Proteome of human skeletal muscle biopsies from adults without muscle pathology (rows 1–270 of 2165)

These are diagnostic skeletal muscle biopsies from adults who were investigated for muscle pain but whose biopsies showed no pathological changes on microscopy. They served as age-matched controls in a study of brachio-cervical inflammatory myopathy, a rare inflammatory muscle disease affecting mainly the shoulder girdle and neck. Proteins were measured by label-free mass spectrometry of whole tissue lysates.

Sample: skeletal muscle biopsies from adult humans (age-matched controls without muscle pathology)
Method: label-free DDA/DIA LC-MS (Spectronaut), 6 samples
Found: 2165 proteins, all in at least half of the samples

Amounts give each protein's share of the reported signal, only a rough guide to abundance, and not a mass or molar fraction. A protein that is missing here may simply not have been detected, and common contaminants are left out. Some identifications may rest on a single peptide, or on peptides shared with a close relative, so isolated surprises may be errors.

1. ACTB – Actin, cytoplasmic 1: 4.7%
2. MYH1 – Myosin-1: 2.8%
3. MYL1 – Myosin light chain 1/3, skeletal muscle isoform: 1.5%
4. CA3 – Carbonic anhydrase 3: 1.4%
5. GAPDH – Glyceraldehyde-3-phosphate dehydrogenase: 1%
6. MYH7 – Myosin-7: 1%
7. MYH2 – Myosin-2: 0.93%
8. HBA1 – Hemoglobin subunit alpha: 0.8%
9. MYL3 – Myosin light chain 3: 0.61%
10. CKM – Creatine kinase M-type: 0.56%
11. MYH8 – Myosin-8: 0.52%
12. HBB – Hemoglobin subunit beta: 0.51%
13. TPM2 – Tropomyosin beta chain: 0.4%
14. MYH4 – Myosin-4: 0.38%
15. ATP5F1A – ATP synthase F(1) complex subunit alpha, mitochondrial: 0.36%
16. ENO3 – Beta-enolase: 0.35%
17. TPM3 – Tropomyosin alpha-3 chain: 0.35%
18. ALDOA – Fructose-bisphosphate aldolase A: 0.34%
19. PYGM – Glycogen phosphorylase, muscle form: 0.32%
20. FABP3 – Fatty acid-binding protein, heart: 0.32%
21. MYL4 – Myosin light chain 4: 0.31%
22. MYL11 – Myosin regulatory light chain 11: 0.29%
23. MB – Myoglobin: 0.29%
24. TPM1 – Tropomyosin alpha-1 chain: 0.29%
25. ACTA1 – Actin, alpha skeletal muscle: 0.28%
26. TNNT1 – Troponin T, slow skeletal muscle: 0.28%
27. MYBPC1 – Myosin-binding protein C, slow-type: 0.25%
28. ALB – Albumin: 0.24%
29. TPI1 – Triosephosphate isomerase: 0.23%
30. TNNT3 – Troponin T, fast skeletal muscle: 0.2%
31. LDHA – L-lactate dehydrogenase A chain: 0.19%
32. MYOZ1 – Myozenin-1: 0.18%
33. AK1 – Adenylate kinase isoenzyme 1: 0.17%
34. ACTN2 – Alpha-actinin-2: 0.16%
35. MYL2 – Myosin regulatory light chain 2, ventricular/cardiac muscle isoform: 0.15%
36. ACTBL2 – Beta-actin-like protein 2: 0.15%
37. HSPB1 – Heat shock protein beta-1: 0.14%
38. MYOM2 – Myomesin-2: 0.13%
39. H4C1 – Histone H4: 0.12%
40. MYH3 – Myosin-3: 0.12%
41. GOT1 – Aspartate aminotransferase, cytoplasmic: 0.12%
42. DES – Desmin: 0.11%
43. ATP2A1 – Sarcoplasmic/endoplasmic reticulum calcium ATPase 1: 0.11%
44. TNNI2 – Troponin I, fast skeletal muscle: 0.11%
45. EEF1A1 – Elongation factor 1-alpha 1: 0.1%
46. HSPA6 – Heat shock 70 kDa protein 6: 0.1%
47. MYOM1 – Myomesin-1: 0.098%
48. MYBPC2 – Myosin-binding protein C, fast-type: 0.098%
49. PDLIM5 – PDZ and LIM domain protein 5: 0.097%
50. SLC25A4 – ADP/ATP translocase 1: 0.096%
51. PGM1 – Phosphoglucomutase-1: 0.095%
52. PKM – Pyruvate kinase PKM: 0.088%
53. PGK1 – Phosphoglycerate kinase 1: 0.088%
54. ATP5F1B – ATP synthase F(1) complex subunit beta, mitochondrial: 0.088%
55. FLNC – Filamin-C: 0.081%
56. NEB – Nebulin: 0.079%
57. LDB3 – LIM domain-binding protein 3: 0.077%
58. PGAM1 – Phosphoglycerate mutase 1: 0.077%
59. ALDOC – Fructose-bisphosphate aldolase C: 0.069%
60. MYL6 – Myosin light polypeptide 6: 0.069%
61. SLC25A3 – Solute carrier family 25 member 3: 0.068%
62. MDH1 – Malate dehydrogenase, cytoplasmic: 0.067%
63. TNNI1 – Troponin I, slow skeletal muscle: 0.067%
64. MYOT – Myotilin: 0.066%
65. ENO2 – Gamma-enolase: 0.065%
66. H2AC4/H2AC25/H2AC6 – Histone H2A type 1-B/E: 0.063%
67. PFKM – ATP-dependent 6-phosphofructokinase, muscle type: 0.061%
68. RTN4 – Reticulon-4: 0.061%
69. VDAC1 – Non-selective voltage-gated ion channel VDAC1: 0.059%
70. ACAT1 – Acetyl-CoA acetyltransferase, mitochondrial: 0.057%
71. MYH6 – Myosin-6: 0.057%
72. CS – Citrate synthase, mitochondrial: 0.056%
73. HSPA1A/HSPA1B – Heat shock 70 kDa protein 1A: 0.054%
74. CRYAB – Alpha-crystallin B chain: 0.054%
75. TTN – Titin: 0.054%
76. LMNA – Prelamin-A/C: 0.054%
77. H2BC11 – Histone H2B type 1-J: 0.052%
78. MDH2 – Malate dehydrogenase, mitochondrial: 0.051%
79. RPS27A – Ubiquitin-ribosomal protein eS31 fusion protein: 0.051%
80. PEBP1 – Phosphatidylethanolamine-binding protein 1: 0.051%
81. TBXT – T-box transcription factor T: 0.051%
82. SLC25A11 – Mitochondrial 2-oxoglutarate/malate carrier protein: 0.05%
83. IDH2 – Isocitrate dehydrogenase [NADP], mitochondrial: 0.05%
84. KLHL41 – Kelch-like protein 41: 0.049%
85. P0DOX5 – Immunoglobulin gamma-1 heavy chain: 0.049%
86. ATP5PO – ATP synthase peripheral stalk subunit OSCP, mitochondrial: 0.049%
87. RYR1 – Ryanodine receptor 1: 0.049%
88. H3C1 – Histone H3.1: 0.048%
89. PRDX2 – Peroxiredoxin-2: 0.047%
90. CASQ1 – Calsequestrin-1: 0.046%
91. AGL – Glycogen debranching enzyme: 0.045%
92. HSPA8 – Heat shock cognate 71 kDa protein: 0.045%
93. RTN2 – Reticulon-2: 0.042%
94. LGALS1 – Galectin-1: 0.041%
95. PRDX6 – Peroxiredoxin-6: 0.041%
96. COL1A1 – Collagen alpha-1(I) chain: 0.04%
97. GYG1 – Glycogenin-1: 0.038%
98. NIPSNAP2 – Protein NipSnap homolog 2: 0.037%
99. HSP90AB1 – Heat shock protein HSP 90-beta: 0.035%
100. COPG2 – Coatomer subunit gamma-2: 0.035%
101. CFL2 – Cofilin-2: 0.033%
102. FHL1 – Four and a half LIM domains protein 1: 0.033%
103. VDAC3 – Non-selective voltage-gated ion channel VDAC3: 0.032%
104. SRL – Sarcalumenin: 0.031%
105. GOT2 – Aspartate aminotransferase, mitochondrial: 0.031%
106. HSPA2 – Heat shock-related 70 kDa protein 2: 0.031%
107. ACADVL – Very long-chain specific acyl-CoA dehydrogenase, mitochondrial: 0.03%
108. VIM – Vimentin: 0.03%
109. PFDN4 – Prefoldin subunit 4: 0.03%
110. CKMT2 – Creatine kinase S-type, mitochondrial: 0.03%
111. UQCRFS1 – Cytochrome b-c1 complex subunit Rieske, mitochondrial: 0.03%
112. UQCRC1 – Cytochrome b-c1 complex subunit 1, mitochondrial: 0.03%
113. CFL1 – Cofilin-1: 0.029%
114. UGP2 – UTP--glucose-1-phosphate uridylyltransferase: 0.029%
115. UQCR10 – Cytochrome b-c1 complex subunit 9: 0.029%
116. ACO2 – Aconitate hydratase, mitochondrial: 0.029%
117. PRDX1 – Peroxiredoxin-1: 0.029%
118. VDAC2 – Non-selective voltage-gated ion channel VDAC2: 0.029%
119. PDLIM3 – PDZ and LIM domain protein 3: 0.028%
120. ATP5ME – ATP synthase F(0) complex subunit e, mitochondrial: 0.028%
121. COX4I1 – Cytochrome c oxidase subunit 4 isoform 1, mitochondrial: 0.028%
122. PADI2 – Protein-arginine deiminase type-2: 0.027%
123. NNT – NAD(P) transhydrogenase, mitochondrial: 0.027%
124. ATP5MG – ATP synthase F(0) complex subunit g, mitochondrial: 0.027%
125. COL1A2 – Collagen alpha-2(I) chain: 0.026%
126. ATP5MF – ATP synthase F(0) complex subunit f, mitochondrial: 0.026%
127. GPI – Glucose-6-phosphate isomerase: 0.025%
128. MACROD1 – ADP-ribose glycohydrolase MACROD1: 0.025%
129. MYH13 – Myosin-13: 0.024%
130. COX6C – Cytochrome c oxidase subunit 6C: 0.024%
131. GCSH – Glycine cleavage system H protein, mitochondrial: 0.024%
132. ANXA6 – Annexin A6: 0.024%
133. HADHA – Trifunctional enzyme subunit alpha, mitochondrial: 0.023%
134. XPNPEP3 – Xaa-Pro aminopeptidase 3: 0.023%
135. CYC1 – Cytochrome c1, heme protein, mitochondrial: 0.023%
136. FBP2 – Fructose-1,6-bisphosphatase isozyme 2: 0.022%
137. ATP5F1D – ATP synthase F(1) complex subunit delta, mitochondrial: 0.022%
138. ATP2A2 – Sarcoplasmic/endoplasmic reticulum calcium ATPase 2: 0.021%
139. RAB13 – Ras-related protein Rab-13: 0.021%
140. SLC25A12 – Electrogenic aspartate/glutamate antiporter SLC25A12, mitochondrial: 0.021%
141. PLEC – Plectin: 0.02%
142. APOBEC2 – C->U-editing enzyme APOBEC-2: 0.02%
143. UQCRC2 – Cytochrome b-c1 complex subunit 2, mitochondrial: 0.02%
144. TCAP – Telethonin: 0.02%
145. CA2 – Carbonic anhydrase 2: 0.02%
146. LDHB – L-lactate dehydrogenase B chain: 0.019%
147. EEF2 – Elongation factor 2: 0.019%
148. TUBB4B – Tubulin beta-4B chain: 0.019%
149. TUBA1B – Tubulin alpha-1B chain: 0.019%
150. DLAT – Dihydrolipoyllysine-residue acetyltransferase component of pyruvate dehydrogenase complex, mitochondrial: 0.018%
151. AMPD1 – AMP deaminase 1: 0.018%
152. CISD1 – CDGSH iron-sulfur domain-containing protein 1: 0.018%
153. ATP5PD – ATP synthase peripheral stalk subunit d, mitochondrial: 0.018%
154. OGDH – 2-oxoglutarate dehydrogenase complex component E1: 0.017%
155. YWHAG – 14-3-3 protein gamma: 0.017%
156. SDHB – Succinate dehydrogenase [ubiquinone] iron-sulfur subunit, mitochondrial: 0.017%
157. CYCS – Cytochrome c: 0.017%
158. ACYP2 – Acylphosphatase-2: 0.017%
159. GSTM2 – Glutathione S-transferase Mu 2: 0.016%
160. MT-ATP6 – ATP synthase F(0) complex subunit a: 0.016%
161. PRDX3 – Thioredoxin-dependent peroxide reductase, mitochondrial: 0.016%
162. GPD1 – Glycerol-3-phosphate dehydrogenase [NAD(+)], cytoplasmic: 0.016%
163. ACTN3 – Alpha-actinin-3: 0.016%
164. GSTO1 – Glutathione S-transferase omega-1: 0.016%
165. SYPL2 – Synaptophysin-like protein 2: 0.016%
166. MYOM3 – Myomesin-3: 0.016%
167. ACTN1 – Alpha-actinin-1: 0.016%
168. GNB1 – Guanine nucleotide-binding protein G(I)/G(S)/G(T) subunit beta-1: 0.015%
169. H1-4 – Histone H1.4: 0.015%
170. HADHB – Trifunctional enzyme subunit beta, mitochondrial: 0.015%
171. STBD1 – Starch-binding domain-containing protein 1: 0.015%
172. GLO1 – Lactoylglutathione lyase: 0.015%
173. DLST – Dihydrolipoyllysine-residue succinyltransferase component of 2-oxoglutarate dehydrogenase complex, mitochondrial: 0.015%
174. ACOT1 – Acyl-coenzyme A thioesterase 1: 0.015%
175. HBD – Hemoglobin subunit delta: 0.015%
176. MIF – Macrophage migration inhibitory factor: 0.014%
177. PGAM2 – Phosphoglycerate mutase 2: 0.014%
178. DECR1 – 2,4-dienoyl-CoA reductase [(3E)-enoyl-CoA-producing], mitochondrial: 0.014%
179. WDR1 – WD repeat-containing protein 1: 0.014%
180. UBE2V2 – Ubiquitin-conjugating enzyme E2 variant 2: 0.014%
181. GSTP1 – Glutathione S-transferase P: 0.014%
182. NDUFA8 – NADH dehydrogenase [ubiquinone] 1 alpha subcomplex subunit 8: 0.014%
183. USP53 – Ubiquitin carboxyl-terminal hydrolase 53: 0.014%
184. OBSCN – Obscurin: 0.014%
185. TRIM72 – Tripartite motif-containing protein 72: 0.014%
186. TUFM – Elongation factor Tu, mitochondrial: 0.013%
187. KLHL40 – Kelch-like protein 40: 0.013%
188. ACADM – Medium-chain specific acyl-CoA dehydrogenase, mitochondrial: 0.013%
189. TMOD4 – Tropomodulin-4: 0.013%
190. HADH – Hydroxyacyl-coenzyme A dehydrogenase, mitochondrial: 0.013%
191. COX7A1 – Cytochrome c oxidase subunit 7A1, mitochondrial: 0.013%
192. PIWIL2 – Piwi-like protein 2: 0.013%
193. HSPB6 – Heat shock protein beta-6: 0.013%
194. CRAT – Carnitine O-acetyltransferase: 0.013%
195. PCMT1 – Protein-L-isoaspartate(D-aspartate) O-methyltransferase: 0.013%
196. SUCLA2 – Succinate--CoA ligase [ADP-forming] subunit beta, mitochondrial: 0.013%
197. CMBL – Carboxymethylenebutenolidase homolog: 0.013%
198. TMPO – Lamina-associated polypeptide 2, isoforms beta/gamma: 0.012%, seen in 4 of 6
199. MT-CO2 – Cytochrome c oxidase subunit 2: 0.012%
200. SOD2 – Superoxide dismutase [Mn], mitochondrial: 0.012%
201. ECH1 – Delta(3,5)-Delta(2,4)-dienoyl-CoA isomerase, mitochondrial: 0.012%
202. PFKL – ATP-dependent 6-phosphofructokinase, liver type: 0.012%
203. ATP2A3 – Sarcoplasmic/endoplasmic reticulum calcium ATPase 3: 0.012%
204. NDUFA13 – NADH dehydrogenase [ubiquinone] 1 alpha subcomplex subunit 13: 0.012%
205. NDUFB4 – NADH dehydrogenase [ubiquinone] 1 beta subcomplex subunit 4: 0.012%
206. COL3A1 – Collagen alpha-1(III) chain: 0.011%
207. CAPZA2 – F-actin-capping protein subunit alpha-2: 0.011%
208. BCAP31 – B-cell receptor-associated protein 31: 0.011%
209. SYNM – Synemin: 0.011%
210. NDUFC2 – NADH dehydrogenase [ubiquinone] 1 subunit C2: 0.011%
211. NPEPPS – Puromycin-sensitive aminopeptidase: 0.011%
212. NDUFS3 – NADH dehydrogenase [ubiquinone] iron-sulfur protein 3, mitochondrial: 0.011%
213. ATP5PB – ATP synthase peripheral stalk subunit b, mitochondrial: 0.011%
214. PHB2 – Prohibitin-2: 0.011%
215. NDUFA9 – NADH dehydrogenase [ubiquinone] 1 alpha subcomplex subunit 9, mitochondrial: 0.011%
216. AKR1B1 – Aldo-keto reductase family 1 member B1: 0.011%
217. RAN – GTP-binding nuclear protein Ran: 0.011%
218. COL5A2 – Collagen alpha-2(V) chain: 0.011%, seen in 5 of 6
219. LAMC1 – Laminin subunit gamma-1: 0.011%
220. ATP5F1C – ATP synthase F(1) complex subunit gamma, mitochondrial: 0.01%
221. MYOZ2 – Myozenin-2: 0.01%
222. PSMA1 – Proteasome subunit alpha type-1: 0.01%
223. CARNS1 – Carnosine synthase 1: 0.01%
224. UQCRB – Cytochrome b-c1 complex subunit 7: 0.01%
225. ETFB – Electron transfer flavoprotein subunit beta: 0.01%
226. H2BC18/H2BC9 – Histone H2B type 2-F: 0.01%
227. ADAM21 – Disintegrin and metalloproteinase domain-containing protein 21: 0.01%
228. IGHG2 – Immunoglobulin heavy constant gamma 2: 0.01%
229. RAC1 – Ras-related C3 botulinum toxin substrate 1: 0.01%
230. PFN1 – Profilin-1: 0.01%
231. HSPA9 – Stress-70 protein, mitochondrial: 0.01%
232. NACA – Nascent polypeptide-associated complex subunit alpha, muscle-specific form: 0.01%
233. PARK7 – Parkinson disease protein 7: 0.01%
234. VAPB – Vesicle-associated membrane protein-associated protein B/C: 0.0099%
235. MX1 – Interferon-induced GTP-binding protein Mx1: 0.0098%, seen in 3 of 6
236. COX6A2 – Cytochrome c oxidase subunit 6A2, mitochondrial: 0.0098%
237. COX5A – Cytochrome c oxidase subunit 5A, mitochondrial: 0.0098%
238. MYOZ3 – Myozenin-3: 0.0098%
239. ALDH9A1 – 4-trimethylaminobutyraldehyde dehydrogenase: 0.0098%
240. COL6A1 – Collagen alpha-1(VI) chain: 0.0097%
241. NDUFB10 – NADH dehydrogenase [ubiquinone] 1 beta subcomplex subunit 10: 0.0097%
242. SELENBP1 – Methanethiol oxidase: 0.0096%
243. VCL – Vinculin: 0.0096%
244. COQ8A – Atypical kinase COQ8A, mitochondrial: 0.0096%
245. HK1 – Hexokinase-1: 0.0095%
246. EEF1G – Elongation factor 1-gamma: 0.0095%
247. IGKC – Immunoglobulin kappa constant: 0.0094%
248. FH – Fumarate hydratase, mitochondrial: 0.0094%
249. BLOC1S6 – Biogenesis of lysosome-related organelles complex 1 subunit 6: 0.0094%
250. TUBB – Tubulin beta chain: 0.0094%
251. HSPD1 – 60 kDa heat shock protein, mitochondrial: 0.0093%
252. PHB1 – Prohibitin 1: 0.0093%
253. ECHS1 – Enoyl-CoA hydratase, mitochondrial: 0.0092%
254. NDUFA11 – NADH dehydrogenase [ubiquinone] 1 alpha subcomplex subunit 11: 0.0091%
255. FHL3 – Four and a half LIM domains protein 3: 0.0091%
256. IMMT – MICOS complex subunit MIC60: 0.0091%
257. FKBP1A – Peptidyl-prolyl cis-trans isomerase FKBP1A: 0.009%
258. FIS1 – Mitochondrial fission 1 protein: 0.009%
259. UTP20 – Small subunit processome component 20 homolog: 0.009%, seen in 5 of 6
260. ECPAS – Proteasome adapter and scaffold protein ECM29: 0.009%
261. MBNL1 – Muscleblind-like protein 1: 0.009%
262. QDPR – Dihydropteridine reductase: 0.009%
263. COL6A3 – Collagen alpha-3(VI) chain: 0.0089%
264. AAMDC – Mth938 domain-containing protein: 0.0088%
265. NDUFS5 – NADH dehydrogenase [ubiquinone] iron-sulfur protein 5: 0.0088%
266. ACSL1 – Long-chain-fatty-acid--CoA ligase 1: 0.0085%
267. ENO1 – Alpha-enolase: 0.0084%
268. CA1 – Carbonic anhydrase 1: 0.0084%
269. NDUFA4 – Cytochrome c oxidase subunit NDUFA4: 0.0083%
270. NDUFA2 – NADH dehydrogenase [ubiquinone] 1 alpha subcomplex subunit 2: 0.0082%

Contractile and sarcomeric proteins (myosin heavy and light chains, actins, tropomyosins, troponins, myozenin) dominate the top of the list, together with abundant muscle proteins such as creatine kinase M, carbonic anhydrase 3, myoglobin, beta-enolase and glycogen phosphorylase. Both slow (MYH7, TNNT1, MYBPC1) and fast (MYH1, MYH2, TNNT3, TNNI2) fibre markers appear, consistent with mixed fibre types. Hemoglobin chains and albumin reflect blood retained in the biopsy.